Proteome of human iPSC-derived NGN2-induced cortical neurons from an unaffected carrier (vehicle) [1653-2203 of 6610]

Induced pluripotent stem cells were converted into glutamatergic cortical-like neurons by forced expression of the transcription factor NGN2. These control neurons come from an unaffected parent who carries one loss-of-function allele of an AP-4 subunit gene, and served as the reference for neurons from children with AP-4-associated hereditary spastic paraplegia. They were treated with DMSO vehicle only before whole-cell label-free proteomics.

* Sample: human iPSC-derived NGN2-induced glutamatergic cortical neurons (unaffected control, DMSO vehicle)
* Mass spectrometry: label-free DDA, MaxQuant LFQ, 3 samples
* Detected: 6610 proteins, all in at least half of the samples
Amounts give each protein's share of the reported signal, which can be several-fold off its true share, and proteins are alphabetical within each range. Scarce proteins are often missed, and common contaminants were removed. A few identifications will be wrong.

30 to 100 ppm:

* AAK1
* AARSD1
* ABCB6
* ABHD12
* ABI2
* ABRACL
* ACAA1
* ACAD9
* ACADVL
* ACOT9
* ACOX1
* ACSL4
* ACTL6A
* ACTL6B
* ACYP1
* AFAP1
* AGFG1
* AGPS
* AHNAK2
* AIMP1
* AIP
* AK2
* AK3
* AKR1C2
* AKR7A2
* ALDH18A1
* AMPH
* ANK3
* ANKZF1
* ANXA1
* AP1G1
* AP3B2
* AP3M1
* APLP1
* APOO
* ARF6
* ARG2
* ARHGEF12
* ARHGEF7
* ARL1
* ARMCX3
* ARMT1
* ARRB1
* ASIC1
* ASMTL
* ASNS
* ATCAY
* ATG4B
* ATP11C
* ATP2B3
* ATP2B4
* ATP6V0C
* ATP9A
* ATXN2L
* BAG6
* BAX
* BBS9
* BCAS2
* BCS1L
* BPGM
* BPNT1
* BPNT2
* BRD4
* BRK1
* BRSK2
* BTBD17
* C12orf57
* C18orf32
* C2CD5
* CAD
* CAMK2D
* CAMK4
* CAMKV
* CAPN2
* CCAR2
* CCDC124
* CCDC85C
* CD151
* CD99L2
* CDC42BPB
* CDIPT
* CDK5RAP3
* CEP164
* CERS1
* CERS2
* CHAT
* CHGB
* CHMP1A
* CHMP1B
* CHMP2A
* CHORDC1
* CHTOP
* CLASP1
* CLCC1
* CLEC16A
* CLPB
* CLPP
* CLPTM1
* CLPTM1L
* CNN2
* CNPY3
* COL5A2
* COL6A1
* COLGALT1
* COPS6
* CORO1B
* COX20
* COX7A2L
* CPSF1
* CPT2
* CRABP2
* CRAT
* CRELD1
* CRK
* CRKL
* CSNK1A1
* CTSA
* CUL1
* CUL2
* CUL3
* CUL4B
* CZIB
* DAP3
* DARS2
* DCAKD
* DDX19B
* DDX46
* DHX30
* DIABLO
* DIAPH1
* DIP2B
* DMTN
* DNAJC19
* DNAJC6
* DYNC1I1
* EDF1
* EGFR
* EIF1AX
* EIF3D
* EIF4G3
* EIF5B
* ELOVL5
* ENSA
* EPB41
* EXOC1
* F13A1
* FADS2
* FAM136A
* FAM177A1
* FAM3C
* FERMT2
* FHL1
* FKBP8
* FN3K
* FSD1L
* FXR1
* FXR2
* FYN
* G6PC3
* GALNT1
* GATD1
* GATM
* GBE1
* GCN1
* GFM1
* GGCT
* GHITM
* GLB1
* GLDC
* GMIP
* GMPS
* GNAZ
* GNG4
* GNL1
* GNPDA1
* GOLGA4
* GOLGB1
* GOLT1B
* GORASP2
* GPC4
* GPD1L
* GPD2
* GPM6A
* GPS1
* GRPEL1
* GSK3A
* GSS
* GSTA4
* GSTZ1
* GTF2I
* GTPBP1
* H1-0
* HCFC1
* HDAC2
* HDHD2
* HECTD4
* HEXB
* HGS
* HIGD1A
* HIGD2A
* HIKESHI
* HMGB2
* HMOX2
* HNRNPLL
* HOMER1
* HSPA4L
* HSPG2
* HYPK
* IDH3A
* IGF2R
* IGFBPL1
* IGSF3
* ILVBL
* INO80D
* INTS3
* IQSEC1
* ITM2B
* ITSN1
* JAM3
* JPT2
* KALRN
* KBTBD2
* KIDINS220
* KIF1A
* KPNA1
* LAMP2
* LAMTOR4
* LAMTOR5
* LAP3
* LARP4B
* LIN28B
* LIPA
* LNPK
* LPCAT1
* LPCAT3
* LRP1
* LSM1
* LSM12
* LSM14A
* LSM14B
* LZIC
* MACF1
* MACROD1
* MAGOHB
* MAOA
* MAP1S
* MAP2K2
* MAP2K4
* MAP2K6
* MAP7D1
* MAPK3
* MAST1
* MBLAC2
* MCRIP1
* MCU
* ME1
* METAP1
* METAP2
* MEX3D
* MFF
* MFSD10
* MICAL1
* MICOS13
* MIEN1
* MIX23
* MOGS
* MPDU1
* MPP2
* MPST
* MPZL1
* MRPL11
* MRPL21
* MRPL37
* MRPL39
* MRPL41
* MRPL50
* MRPS15
* MRPS22
* MRPS25
* MRPS27
* MRPS6
* MSI1
* MT-CO3
* MT-ND4
* MT1X
* MTCH1
* MVB12B
* MYADM
* MYG1
* MYH7B
* MYLK
* MYO18A
* NAA10
* NAA15
* NAA50
* NAE1
* NAMPT
* NAPG
* NARS2
* NAXE
* NCK1
* NDRG3
* NDUFA13
* NDUFA2
* NDUFAF3
* NDUFB4
* NDUFB5
* NDUFB6
* NDUFB7
* NDUFC2/NDUFC2-KCTD14
* NDUFS5
* NDUFS7
* NEDD4L
* NOC3L
* NOP58
* NPLOC4
* NPM3
* NUDT10
* NUMBL
* NUP160
* OPTN
* OSBP
* PACSIN2
* PAIP1
* PAK3
* PBDC1
* PCBP4
* PCCB
* PCDH17
* PCDHGB6
* PCK2
* PCYOX1L
* PDE6D
* PDXK
* PEF1
* PELP1
* PEX11B
* PGAP1
* PGRMC2
* PIGK
* PIP4P1
* PIP4P2
* PKIA
* PKIB
* PLAA
* PLCG1
* PLGRKT
* PLIN3
* PLPBP
* PMPCB
* PNPLA6
* PNPT1
* POLDIP2
* PON2
* POR
* PPM1E
* PPM1F
* PPM1G
* PPP1CC
* PPP1R18
* PPP2CB
* PRCP
* PREPL
* PRKAG1
* PRKCE
* PRKG1
* PRPF31
* PRPF39
* PRPF40A
* PSMD10
* PSMD5
* PSME3
* PSMF1
* PSMG1
* PTCD3
* PTGES2
* PTPN11
* PTPN5
* PTPRQ
* PUDP
* PWP1
* PYCR2
* PYM1
* QDPR
* QTRT2
* RAB30
* RAB33A
* RAB39B
* RAB8A
* RAB8B
* RABGAP1
* RABGGTB
* RAC3
* RALGAPB
* RBFOX2/RBFOX1
* RBM3
* RBM39
* RBM4
* RCC2
* REEP2
* RER1
* REXO2
* RIMOC1
* RMC1
* RMDN1
* ROBO1
* ROBO2
* RPA1
* RPA2
* RPS4Y1
* RRAS2
* RSL1D1
* RTCA
* SACM1L
* SAR1B
* SCAF4
* SCCPDH
* SCFD1
* SCO1
* SCO2
* SCOC
* SDF2
* SDF2L1
* SEC23A
* SEC24C
* SEC62
* SEC63
* SEL1L
* SELENOF
* SEMA6D
* SERINC1
* SESTD1
* SETMAR
* SEZ6L2
* SF3B2
* SF3B4
* SGIP1
* SH3GL1
* SHISA6
* SHOC2
* SKIC8
* SLC16A1
* SLC25A12
* SLC25A20
* SLC2A1
* SLC2A13
* SLC38A1
* SLC39A7
* SMAP
* SMARCA4
* SMARCA5
* SMARCC2
* SMU1
* SNRPA1
* SNRPB2
* SNW1
* SNX2
* SNX4
* SPARC
* SPATS2L
* SPIRE1
* SPRYD4
* SRGAP3
* SRP68
* SRPRB
* SRSF10
* SRSF11
* SRSF6
* SRSF9
* SSRP1
* STAM
* STAT3
* STK24
* STMN3
* SULT4A1
* SV2C
* SYMPK
* SYN3
* SYNJ1
* SYT11
* SYT2
* TACO1
* TAX1BP3
* TBC1D24
* TCEAL5
* TCOF1
* TECR
* TIA1
* TIAL1
* TIMM10
* TIMM8A
* TIMM9
* TM9SF4
* TMED4
* TMEM106B
* TMEM126A
* TMEM132E
* TMEM14C
* TMEM256
* TMEM258
* TMEM70
* TMPO
* TNC
* TNKS1BP1
* TNPO2
* TNPO3
* TOLLIP
* TOM1L2
* TOMM5
* TOP1
* TP53I3
* TPP2
* TPPP
* TRIM3
* TRIM67
* TRIOBP
* TRNT1
* TSN
* TTC1
* TTLL12
* TUBAL3
* TWF1
* TWF2
* TXLNA
* TXNDC12
* UBE2E1
* UBE2G1
* UBE2L6
* UBE2O
* UBE3A
* UBFD1
* UCHL3
* UPF1
* USP7
* USP9X
* VAC14
* VKORC1
* VKORC1L1
* VMP1
* VPS33B
* VPS4A
* VPS52
* WASHC5
* WBP2
* WDR18
* WDR82
* WNK2
* XPO5
* YTHDF3
* ZMPSTE24
* ZNF512